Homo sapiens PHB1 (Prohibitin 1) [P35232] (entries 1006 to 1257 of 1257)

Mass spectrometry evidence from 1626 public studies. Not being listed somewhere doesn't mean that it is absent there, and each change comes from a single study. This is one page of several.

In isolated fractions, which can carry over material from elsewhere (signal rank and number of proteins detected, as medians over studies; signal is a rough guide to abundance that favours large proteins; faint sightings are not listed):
* HEK293F cells, nucleus  #240 of 5100 (1 study)
* retina, RIPA buffer extract  #230 of 4600 (1 study)
* omentum, extracellular matrix  #95 of 730 (1 study)
* skeletal muscle, mitochondria-enriched fraction  #120 of 1100 (1 study)
* MOLM-13 cells, mitochondria  #170 of 2100 (1 study)
* H1299 cells, nuclear inclusions  #220 of 3300 (1 study)
* coronary artery endothelial cells, nucleus  #130 of 1200 (1 study)
* brain white matter, myelin  #260 of 4600 (1 study)
* KOPN-8 cells, cell surface  #180 of 2100 (1 study)
* metastatic melanoma tissue, extracellular vesicles  #300 of 6000 (1 study)
* T47D cells, mitochondria  #180 of 2100 (1 study)
* virions (Zaire ebolavirus with Homo sapiens)  #230 of 3300 (1 study)
* lung scaffold, decellularized extracellular matrix  #88 of 480 (1 study)
* SUM159PT cells, lipid droplets  #100 of 620 (1 study)
* virions (Human betaherpesvirus 5 with Homo sapiens)  #200 of 2300 (2 studies, 160 to 240)
* Huh7 cells, polysomes (Homo sapiens with Zika virus)  #130 of 960 (1 study)
* hippocampus, RIPA buffer extract  #270 of 4200 (1 study)
* IMR-90 cells, lysosomes  #150 of 1300 (1 study)
* HUVEC, extracellular matrix deposit  #180 of 1700 (1 study)
* naive pluripotent stem cells, chromatin  #330 of 5600 (1 study)
* RPE1 cells, chromatin  #300 of 4600 (1 study)
* U2OS cells, nucleus  #210 of 2300 (2 studies, 140 to 290)
* Caco-2 cells, culture medium  #200 of 2000 (1 study)
* retinal pigment epithelium, mitochondria-enriched fraction  #290 of 4100 (1 study)
* brain microvessels, microvessels  #180 of 1600 (1 study)
* HAP1 cells, nucleus  #220 of 2400 (1 study)
* myoblasts, membranes  #250 of 3000 (1 study)
* KBM-7 cells, chromatin  #260 of 3200 (1 study)
* iPSC-derived cortical neurons, insoluble fraction  #260 of 3200 (1 study)
* fibroblasts, organelles (Homo sapiens with Murine respirovirus)  #380 of 6700 (1 study)
* foreskin fibroblasts, nucleus  #310 of 4500 (1 study)
* MDS-L cells, nucleus  #230 of 2400 (1 study)
* HL-60 cells, nucleus  #190 of 1600 (2 studies, 170 to 200)
* REH cells, cell surface  #220 of 2300 (1 study)
* fetal cortex cerebroids, insoluble extracellular matrix fraction  #240 of 2500 (1 study)
* KM12L4a cells, culture medium  #250 of 2700 (1 study)
* PC-3 cells, extracellular vesicles  #290 of 3600 (1 study)
* fibroblasts, mitochondria-enriched membranes  #270 of 3100 (1 study)
* Huh7 cells, polysomes (Homo sapiens with Poliovirus)  #160 of 990 (1 study)
* substantia nigra pars compacta, neuromelanin granules  #170 of 1200 (1 study)
* cerebral organoids, extracellular vesicles  #180 of 1300 (1 study)
* placenta, extracellular matrix  #170 of 1100 (1 study)
* substantia nigra, neuromelanin granules  #220 of 1800 (1 study)
* T128 cells, cell surface  #280 of 2800 (1 study)
* vascular smooth muscle cells, extracellular matrix  #120 of 480 (1 study)
* MRC-5 cells, membranes  #280 of 2800 (1 study)
* BEAS-2B cells, nucleus  #330 of 3600 (1 study)
* Huh7 cells, polysomes (Homo sapiens with Dengue virus)  #160 of 880 (1 study)
* HCT116 cells, cytoplasm  #290 of 2700 (1 study)
* Ewing sarcoma xenograft tumors, plasma membrane (Homo sapiens with Mus musculus)  #250 of 1800 (1 study)
* SH-SY5Y cells, cell surface  #280 of 2300 (1 study)
* foreskin fibroblasts, cytoplasm  #450 of 5900 (1 study)
* HEK293T cells, microsomes  #470 of 6400 (1 study)
* HEK293 cells, nucleoplasm  #360 of 3700 (2 studies, 57 to 670)
* umbilical vein endothelial cells, mitochondria (Homo sapiens with Acinetobacter baumannii)  #300 of 2600 (1 study)
* middle frontal gyrus, membranes  #250 of 1700 (1 study)
* 16HBE14o- cells, microvesicles (Homo sapiens with Mycobacteroides abscessus)  #410 of 4500 (1 study)
* apoptotic bodies, extracellular vesicles  #300 of 2200 (1 study)
* fibroblasts, nucleus  #520 of 6600 (1 study)
* liver, RIPA-soluble fraction  #310 of 2200 (1 study)
* lung, insoluble fraction  #240 of 1400 (1 study)
* OVCAR-8 cells, cell surface  #240 of 1300 (1 study)
* HEK293 cells, chromatin  #450 of 4500 (1 study)
* cerebral cortex, synaptoneurosomes  #500 of 5400 (1 study)
* SiHa cells, cytoplasm  #320 of 2200 (1 study)
* appendix, lysosome-enriched fraction  #320 of 2100 (1 study)
* fibroblasts, nucleus (Homo sapiens with Murine respirovirus)  #570 of 6600 (1 study)
* OMM2.5 cells, extracellular vesicles  #280 of 1600 (1 study)
* gastric mucus, mucus  #220 of 970 (1 study)
* UM-UC-3 cells, extracellular matrix  #180 of 650 (1 study)
* MDA-MB-231 cells, extracellular vesicles  #330 of 2000 (1 study)
* vascular smooth muscle cells, extracellular vesicles  #450 of 3900 (1 study)
* blood plasma, extracellular vesicles  #380 of 2700 (2 studies, 290 to 470)
* HD-MB03 cells, nucleus  #360 of 2200 (1 study)
* RT4 cells, amyloid fraction  #280 of 1300 (1 study)
* Huh7 cells, cytoplasm  #590 of 5700 (1 study)
* A549 cells, late endosomes (Homo sapiens with Influenza A virus)  #690 of 7200 (1 study)
* fetal cortex cerebroids, cellular CHAPS-soluble fraction  #430 of 2700 (1 study)
* A549 cells, early endosomes (Homo sapiens with Influenza A virus)  #720 of 7400 (1 study)
* RPE-1 cells, cell-derived extracellular matrix  #290 of 1200 (1 study)
* trophectoderm stem cells, cell surface  #270 of 1000 (1 study)
* lung, soluble fraction  #410 of 2300 (1 study)
* adipocytes, extracellular vesicles  #270 of 920 (1 study)
* frontal cortex, extracellular matrix  #260 of 900 (1 study)
* HEK293F cells, cytoplasm  #680 of 5700 (1 study)
* HT-1197 cells, amyloid fraction  #360 of 1500 (1 study)
* bronchial epithelial cells, mucus  #590 of 4000 (1 study)
* A549 cells, nucleus  #380 of 1500 (1 study)
* spinal cord, synaptoneurosomes  #750 of 5500 (1 study)
* HEK293T cells, culture medium  #410 of 1600 (1 study)
* liver, RIPA-insoluble fraction  #420 of 1600 (1 study)
* trophectoderm stem cells, extracellular vesicles  #520 of 2300 (1 study)
* ascites, extracellular vesicles  #420 of 1500 (1 study)
* angular gyrus, sarkosyl-insoluble fraction  #950 of 7500 (1 study)
* primary NK cells, extracellular vesicles  #480 of 1700 (1 study)
* HBEC34-KT cells, culture medium  #850 of 5000 (1 study)
* K562 cells, lysosomal insoluble fraction  #800 of 3600 (1 study)
* LNCaP cells, extracellular vesicles  #830 of 3800 (1 study)
* MDA-MB-231 cells, cytosol  #920 of 4200 (1 study)
* N/TERT keratinocytes, cell surface  #760 of 2800 (1 study)
* Jurkat cells, extracellular vesicles  #970 of 4600 (1 study)
* white matter, extracellular vesicles  #860 of 3500 (1 study)
* HEK293 cells, Sarkosyl-soluble fraction  #860 of 3300 (1 study)
* pancreatic cancer cell lines, cell surface  #900 of 3600 (1 study)
* plasma cells, cell surface  #930 of 3500 (1 study)
* nasal epithelial cells, mucus  #1000 of 4000 (1 study)
* Huh7 cells, nucleus  #1200 of 4200 (1 study)
* retina, lysis buffer extract  #1300 of 4400 (1 study)

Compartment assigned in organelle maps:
* mitochondrion  U2OS cells, MRC-5 cells, fibroblasts, HFFF2 cells, liver, HEK293 cells, SGBS adipocytes, THP-1 cells, iNeurons, iPSC-CMs, A549 cells

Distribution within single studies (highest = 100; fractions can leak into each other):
* SUM149PT cells 100, BT-20 cells 91, CAL-51 cells 89, HCC1419 cells 82, down to T47D cells 45
* hepatocytes 100, Kupffer cells 28, hepatic stellate cells 25, liver sinusoidal endothelial cells 20
* BV-173 cells cell surface 100, TOM-1 cells cell surface 51, SUP-B15 cells cell surface 51, RS4;11 cells cell surface 39, down to REH cells cell surface 19
* HL-60 cells 100, ME-1 cells 71, PLB-985 cells 68, SD-1 cells 67, down to Mono-Mac-6 cells 27
* SU.86.86 cells 100, TT cells 97, KYSE-270 cells 77, COR-L24 cells 46
* 2102Ep cells 100, embryonic stem cells 53, foreskin fibroblasts 43
* PNT2 cells membranes 100, Caco-2 cells membranes 85, SK-BR-3 cells membranes 23
* fractions of trophectoderm stem cells: nanovesicles 100, whole 29, extracellular vesicles 10
* SK-N-AS cells 100, CAL-33 cells 77, HEK293T cells 68, Jurkat cells 42
* Panc 10.05 cells 100, HPAC cells 67, AsPC-1 cells 50, SW1990 cells 49, down to PANC-1 cells 29
* CaOV3 cells 100, OVSAHO cells 96, JHOC-5 cells 82, IGROV1 cells 77, down to SK-OV-3 cells 32
* bone marrow reticulocytes 100
* gastric tumor tissue 100, gastric tumor tissue immune cells 61, gastric tumor stroma 42
* MDA-MB-231 cells mitochondria 100, MCF-12F cells mitochondria 63, T47D cells mitochondria 21
* MCF10A cells 100, BT-549 cells 42, MDA-MB-231 cells 42
* fractions of HEK293T cells: whole 100, microsomes 42, REEP5-positive ER membrane vesicles 38
* fractions of HEK293T cells: whole 100, SEC61b-positive ER membrane vesicles 33, microsomes 26
* fractions of MDA-MB-231 cells: blebbisomes 100, motile vesicles 83, large extracellular vesicles 69, small extracellular vesicles 1

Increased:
* SARS-CoV-2 infection vs mock [primary human brain astrocytes cultured from healthy cortical tissue]: 1.5× (n=3)
* HIV-1 and SARS-CoV-2 co-infection vs mock [primary human brain astrocytes cultured from healthy cortical tissue]: 1.7× (n=3)
* adipogenic differentiation (14 days) vs undifferentiated [human bone marrow-derived mesenchymal stromal cells expanded in culture]: 2.6× (n=5)
* bone marrow (immature) reticulocytes vs circulating reticulocytes [human bone marrow reticulocytes vs human circulating reticulocytes isolated from peripheral blood]: 130× (n=4)
* 20 µM E2 vs untreated [human BT474 breast cancer cells]: 2.1× (n=4)
* cortical organoids (BrainPhys medium) vs undifferentiated iPSCs [10-week cortical organoids differentiated from human induced pluripotent stem cells vs human induced pluripotent stem cells (UCLiOO017-A-1 line)]: 1.7× (n=3)
* conversion into adipocyte-like cells vs non-converted fibroblasts [normal human dermal fibroblasts cultured in vitro]: 1.5× (n=6)
* 60 days of differentiation vs undifferentiated stem cells [human neocortex-derived neuroepithelial stem cell cultures]: 1.6× (n=3)
* 120 days of differentiation vs undifferentiated stem cells [human neocortex-derived neuroepithelial stem cell cultures]: 1.7× (n=2)
* rosiglitazone vs solvent control [adipocytes differentiated in culture from stromal vascular fraction cells of human subcutaneous adipose tissue]: 2.4× (n=7)
* eosinophilic esophagitis vs healthy control [esophageal epithelial biopsies from adults]: 1.6× (n=10)
* invasive carcinoma vs FOXJ1-negative epithelium [laser-microdissected epithelial cells from human fallopian tube lesions and high-grade serous carcinoma]: 1.5× (n=6)
* CSC-enriched spheroids in serum-free 3D culture vs adherent parental cells in serum-containing medium [human HCT116 colorectal cancer cells]: 1.6× (n=3)
* Httex1 72Q-GFP vs GFP alone [urea-soluble insoluble fraction of human HEK293 cells transfected with huntingtin exon 1 constructs]: 2.4× (n=3)
* hypoxia (1% O2, 1 week) vs normoxia (21% O2) [human HEK293 wild-type cells]: 1.5× (n=3)
* HCMV infection (72 h) vs mock, in ZAP knockout cells [human HFF-1 foreskin fibroblasts]: 1.5× (n=4)
* RSL3 vs vehicle (DMSO) [human HT-1080 fibrosarcoma cells]: 1.5× (n=3)
* MERS-CoV infection (24 h) vs mock [human Huh7 hepatoma cells]: 1.6× (n=3)
* aneurysm tissue without thrombus vs control aorta [infrarenal abdominal aorta tissue from human adults]: 2.1× (n=5)
* day 60 vs day 5 of maturation, wild type [human iPSC-derived cardiomyocytes]: 2.6× (n=3)
* day 60 vs day 5 of maturation, cTnC D65A mutant [human iPSC-derived cardiomyocytes]: 2.2× (n=3)
* day 5 vs day 0 of doxycycline-induced NGN3 differentiation [human NGN3-inducible iPSC-derived neurons (NGN3m line) differentiated in culture]: 1.7× (n=3)
* day 5 vs day 3 of doxycycline-induced NGN3 differentiation [human NGN3-inducible iPSC-derived neurons (NGN3m line) differentiated in culture]: 1.8× (n=3)
* day 7 of differentiation vs day 0 iPSCs [human Ff-I01 iPSCs differentiated into hepatocyte-like cells in 2D culture]: 2× (n=3)
* day 9 of differentiation vs day 0 iPSCs [human Ff-I01 iPSCs differentiated into hepatocyte-like cells in 2D culture]: 1.5× (n=3)
* day 11 of differentiation vs day 0 iPSCs [human Ff-I01 iPSCs differentiated into hepatocyte-like cells in 2D culture]: 1.5× (n=3)
* day 13 of differentiation vs day 0 iPSCs [human Ff-I01 iPSCs differentiated into hepatocyte-like cells in 2D culture]: 1.8× (n=3); this study has 2 more such comparisons
* imatinib-resistant ImR vs parental K562, both drug-free [human K562 chronic myeloid leukemia cells and their imatinib-resistant derivative ImR]: 2.2× (n=4)
* differentiation day 4 (96 h) vs proliferating myoblasts (day -1) [immortalized human KM155C25 skeletal muscle satellite cells]: 1.3× (n=3)
* compound T (48 h) vs DMSO [human LNCaP cells]: 1.6× (n=3)
* tamoxifen-resistant (TAMR) vs parental, both serum-starved and unstimulated [human MCF7 breast cancer cells]: 2.4× (n=3)
* tamoxifen-resistant (TAMR) cells with 4-hydroxytamoxifen vs parental cells in normal medium [human MCF7 breast cancer cells]: 1.9× (n=3)
* formalin-fixed paraffin-embedded vs fresh frozen preservation [WHO grade I meningioma tumour tissue from patients]: 2.3× (n=8)
* E14 (1 µM, 18 h) vs DMSO [human MM.1S multiple myeloma cells]: 1.8× (n=4)
* 100 nM crenolanib vs DMSO control [human MOLM-14 acute myeloid leukemia cells]: 1.3× (n=3)
* 5 uM brequinar (7 days) vs DMSO [human PaTu-8902 pancreatic cancer cells]: 1.3× (n=3)
* day 18 vs day 0 of neuronal induction, 2D culture [human ReNcell neural stem cells differentiated into neurons]: 1.4× (n=2)
* day 8 vs day 0 of neuronal induction, 3D culture [human ReNcell neural stem cells differentiated into neurons]: 1.5× (n=2)
* day 18 vs day 0 of neuronal induction, 3D culture [human ReNcell neural stem cells differentiated into neurons]: 1.6× (n=2)
* retinoic acid in 10% FBS for 6 days vs undifferentiated [human SH-SY5Y neuroblastoma cells]: 1.7× (n=3)
* differentiation for 10 days vs undifferentiated, wild type [human SH-SY5Y neuroblastoma cells]: 2.2× (n=3)
* FB23-2 (8 µM, 24 h) vs DMSO [patient-derived SU-DIPGXIII diffuse midline glioma cells]: 2× (n=3)
* chronic vs acute stimulation at day 8 [in vitro stimulated primary human T cells]: 1.6× (n=3)
* Semliki Forest virus infection vs mock [human THP-1 cells]: 1.6× (n=4)
* TNF plus cycloheximide (4 h) vs before treatment [culture supernatant of human THP-1 cells]: 6.1× (n=4)
* TNF plus cycloheximide (24 h) vs before treatment [culture supernatant of human THP-1 cells]: 3.4× (n=4)
* MVA infection (12 h) vs mock-infected (12 h) [PMA-differentiated human THP-1 macrophages]: 1.4× (n=2)
* MVA infection with cytosine arabinoside (12 h) vs mock-infected (12 h) [PMA-differentiated human THP-1 macrophages]: 1.4× (n=2)
* PMA-differentiated M0 macrophages vs undifferentiated THP-1 monocytes [PMA-differentiated human THP-1 macrophages vs human THP-1 cells]: 3× (n=3)
* TBXT-inhibiting DARPin D4 vs control DARPin E3_5, both with IGFBP3 knockout [human UM-Chor1 chordoma cells expressing Cas9]: 1.5× (n=3)

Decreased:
* TGS1 knockdown vs control shRNA [human acute myeloid leukaemia cells]: 1.8× (n=3)
* BT-549 triple-negative breast cancer cells vs non-tumorigenic MCF-10A cells [human BT-549 breast cancer cells vs human MCF-10A breast epithelial cells]: 2.3× (n=9)
* hESC-macrophage engraftment vs no macrophages, day 3 [engineered cardiac microtissues from human embryonic stem cell-derived cardiomyocytes and fibroblasts]: 1.6× (n=7)
* hESC-macrophage engraftment vs no macrophages, day 14 [engineered cardiac microtissues from human embryonic stem cell-derived cardiomyocytes and fibroblasts]: 1.7× (n=9)
* day 25 vs day 0 of differentiation [human cerebral organoids derived from stem cells]: 1.3× (n=4)
* day 43 vs day 0 of differentiation [human cerebral organoids derived from stem cells]: 1.7× (n=4)
* day 70 vs day 0 of differentiation [human cerebral organoids derived from stem cells]: 1.9× (n=4)
* day 120 vs day 0 of differentiation [human cerebral organoids derived from stem cells]: 1.8× (n=4)
* embryoid body differentiation vs undifferentiated stem cells [embryoid bodies differentiated from human HS980 embryonic stem cells vs human HS980 embryonic stem cells]: 1.4× (n=3)
* day 11 vs day 7 of culture [human hematopoietic stem cells cultured ex vivo]: 2.6× (n=4)
* 25 µM mitragynine (24 h) vs DMSO vehicle [human HT-29 colorectal adenocarcinoma cells]: 2× (n=5)
* 50 µM mitragynine (24 h) vs DMSO vehicle [human HT-29 colorectal adenocarcinoma cells]: 1.5× (n=5)
* poliovirus (4 h) vs mock [polysomes isolated from human Huh7 cells]: 4.2× (n=3)
* Ngn2-induced neurons (18 days) vs hiPSCs [human hiPSC-derived Ngn2-induced neurons vs human hiPSCs]: 1.6× (n=2)
* day 2 vs day 0 of neuronal differentiation [H9 human embryonic stem cells differentiating into induced neurons by NGN2 induction]: 1.4× (n=2)
* day 4 vs day 0 of neuronal differentiation [H9 human embryonic stem cells differentiating into induced neurons by NGN2 induction]: 1.4× (n=2)
* day 6 vs day 0 of neuronal differentiation [H9 human embryonic stem cells differentiating into induced neurons by NGN2 induction]: 1.4× (n=2)
* day 8 vs day 0 of neuronal differentiation [H9 human embryonic stem cells differentiating into induced neurons by NGN2 induction]: 1.3× (n=2)
* day 12 vs day 0 of neuronal differentiation [H9 human embryonic stem cells differentiating into induced neurons by NGN2 induction]: 1.5× (n=2)
* MYLIP knockdown vs non-targeting control [lysosomes isolated by Lyso-IP from human K562 CRISPRi cells (total lysosomal extract)]: 1.3× (n=3)
* hepatocellular carcinoma tumor vs adjacent non-tumor tissue [liver tissue from patients with hepatocellular carcinoma]: 1.7× (n=124)
* CL1-5 cell line vs CL1-0 cell line [membrane proteins from human lung adenocarcinoma cell lines]: 1.8× (n=3)
* long-term estrogen-deprived (LTED) vs parental, both serum-starved and unstimulated [human MCF7 breast cancer cells]: 1.6× (n=3)
* long-term estrogen-deprived (LTED) cells in their own estrogen-free medium vs parental cells in normal medium [human MCF7 breast cancer cells]: 1.8× (n=3)
* long-term estrogen deprivation vs parental regular medium [human MCF7 breast cancer cells]: 1.6× (n=3)
* MDA-MB-231 triple-negative breast cancer cells vs non-tumorigenic MCF-10A cells [human MDA-MB-231 breast cancer cells vs human MCF-10A breast epithelial cells]: 2.4× (n=9)
* hydroxychloroquine vs water control [human MIA PaCa-2 pancreatic cancer cells]: 1.9× (n=3)
* 100 nM crenolanib vs DMSO control [extracellular vesicles secreted by human MOLM-14 acute myeloid leukemia cells]: 2× (n=3)
* 10 nM crenolanib plus 50 nM HPI-1 vs DMSO control [extracellular vesicles secreted by human MOLM-14 acute myeloid leukemia cells]: 1.8× (n=3)
* PC3 prostate cancer cells vs benign RWPE-1 cells, both in MEM [human PC3 prostate cancer cells vs human RWPE-1 benign prostate epithelial cells]: 1.6× (n=3)
* periprosthetic joint infection vs non-infectious arthroplasty failure [sonicate fluid from arthroplasty components removed at revision surgery from people]: 4.2× (n=24)
* osteoblastic vs osteolytic prostate cancer bone metastasis [decalcified lumbar vertebral cancellous bone from human cadavers]: 1.4× (n=14)

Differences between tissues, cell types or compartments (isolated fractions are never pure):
* embryonal carcinoma cells vs foreskin fibroblasts [Homo sapiens]: 2.5× higher (n=3)
* adipocyte-fraction EVs vs stromal vascular fraction EVs [Homo sapiens extracellular vesicles]: 2.4× higher (n=11)
* anion exchange late peak vs early peak [guanidine-HCl extracts of thoracic aortic aneurysm tissue from patients]: 2.7× higher (n=3)
* density fraction 4 (endo-lysosomal-enriched EVs) vs fraction 1 (plasma membrane-enriched EVs) [extracellular vesicles isolated by density gradient from postmortem brain tissue of individuals with Alzheimer's disease]: 2.1× higher (n=8)
* density fraction 7 (mitochondria-enriched EVs) vs fraction 4 (endo-lysosomal-enriched EVs) [extracellular vesicles isolated by density gradient from postmortem brain tissue of individuals with Alzheimer's disease]: 8.2× higher (n=8)
* density fraction 8 vs fraction 1 [extracellular vesicles isolated by density gradient from postmortem brain tissue of individuals with Alzheimer's disease]: 31× higher (n=5)
* membrane/organelle fraction vs cytosol, resting cells [Homo sapiens CD4+ T cells]: 4.7× higher (n=3)
* artery vs adjacent parenchyma, non-demented control [Homo sapiens]: 1.5× lower (n=4)
* isolated cerebral vessels vs bulk cortical tissue [cortical brain tissue of healthy adult humans]: 2.9× higher (n=4)
* fibroblasts vs embryonic stem cells [Homo sapiens]: 1.8× lower (n=3)
* fibroblastic foci vs IPF alveoli [laser-capture microdissected formalin-fixed lung tissue from humans]: 2.3× lower (n=12)
* fibroblasts vs iPSCs [Homo sapiens]: 1.6× lower (n=3)
* foreskin fibroblasts vs H9 embryonic stem cells [Homo sapiens]: 1.4× lower (n=3)
* foreskin fibroblasts vs HS980 embryonic stem cells [Homo sapiens]: 1.5× lower (n=3)
* nuclear vs cytoplasmic fraction, mock-infected [Homo sapiens foreskin fibroblasts]: 2× higher (n=3)
* tumor cell regions vs cancer-associated fibroblast regions [Homo sapiens]: 2.3× higher (n=3)
* nuclear fraction vs cytoplasmic fraction [Homo sapiens HEK293F cells]: 3.7× higher (n=4)
* microsomes vs cell lysate [human HEK293T cells expressing cleavable epitope-tagged REEP5]: 2.4× lower (n=3)
* microsomes vs cell lysate [human HEK293T cells expressing cleavable epitope-tagged SEC61b]: 3.3× lower (n=3)
* hepatic stellate cells vs hepatocytes [Homo sapiens]: 3.8× lower (n=3)
* HepG2 cells vs PH5CH hepatocytes [Homo sapiens]: 1.6× higher (n=3)
* HT-29 cells vs iPSCs [Homo sapiens]: 1.3× higher (n=3)
* 30,000 g pellet vs 10,000 g pellet [extracellular vesicles from conditioned medium of human Jurkat cells]: 3.1× lower (n=3)
* 100,000 g pellet vs 10,000 g pellet [extracellular vesicles from conditioned medium of human Jurkat cells]: 5.8× lower (n=3)
* KURAMOCHI vs OVSAHO cells [Homo sapiens]: 1.6× lower (n=6)
* KURAMOCHI vs CAOV3 cells [Homo sapiens]: 1.7× lower (n=6)
* liver sinusoidal endothelial cells vs hepatocytes [Homo sapiens]: 4.9× lower (n=3)
* MoVes vs small EVs [extracellular vesicles from human MDA-MB-231 breast cancer cells]: 260× higher (n=3)
* monocytes vs CD8+ T cells [Homo sapiens]: 1.5× lower (n=4)
* nucleus vs whole cell input [human neural stem cells]: 1.7× lower (n=4)
* hSYN1::dTomato+ neurons vs SOX2::EGFP+ progenitors at day 90 [Homo sapiens]: 1.3× higher (n=3)
* stroma vs tumor epithelium [Homo sapiens]: 2× lower (n=15)
* skull vs pelvis [Homo sapiens]: 1.6× higher (n=15)
* small membrane-bound remnants vs cell lysate [human SW480 colorectal cancer cells]: 5.4× lower (n=3)
* small extracellular vesicles vs cell lysate [human SW620 colorectal cancer cells]: 230× lower (n=3)
* large extracellular vesicles vs cell lysate [human SW620 colorectal cancer cells]: 63× lower (n=3)
* extruded nanovesicles vs whole cell lysate [Homo sapiens trophectoderm stem cells]: 2.3× higher (n=5)
* extracellular vesicles vs whole cell lysate [Homo sapiens trophectoderm stem cells]: 2.8× lower (n=6)
* white matter vs cortex in control brain [laser-microdissected formalin-fixed post-mortem human brain tissue]: 2.1× lower (n=3)

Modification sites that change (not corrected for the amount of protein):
* S151 phosphorylation (P35232): USP7 inhibitor (2 h) vs untreated [human retinal pigment epithelial cells]: 2.1× higher (n=3)
* S151 phosphorylation (P35232): USP7 inhibitor (4 h) vs untreated [human retinal pigment epithelial cells]: 3.4× higher (n=2)
* S151 phosphorylation (P35232): okadaic acid vs untreated [human retinal pigment epithelial cells]: 1.6× higher (n=3)
* S213 phosphorylation (P35232): kinase-dead DYRK1A(K188R)-SFB vs wild-type DYRK1A-SFB overexpression [human RPE-1 retinal pigment epithelial cells]: 1.5× lower (n=4)